== Copper transport protein (CELE_F27C1.2) in Caenorhabditis elegans [P91284] ==

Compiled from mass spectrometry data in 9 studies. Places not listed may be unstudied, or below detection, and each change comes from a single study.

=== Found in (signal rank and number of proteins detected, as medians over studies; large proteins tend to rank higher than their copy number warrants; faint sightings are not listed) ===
whole body | #2000 of 5100 (3 studies, 2000 to 2900)
larva | #1800 of 3300 (1 study)
gonad | #1800 of 2700 (1 study)
whole organism | #2900 of 5200 (2 studies, 2700 to 3200)
whole animal | #3400 of 6000 (1 study)
young adult | #3500 of 5400 (1 study)

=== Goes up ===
whole daf-2(e1370) mutant Caenorhabditis elegans larvae; L3 larvae (exiting dauer) vs dauer larvae: 5.2x (n=3)
whole adult C. elegans worms; day 15 vs day 1 of adulthood, wild type: 1.8x (n=4)

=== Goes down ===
whole adult C. elegans worms; daf-2(e1370) vs wild type, both at day 15 of adulthood: 1.6x (n=4)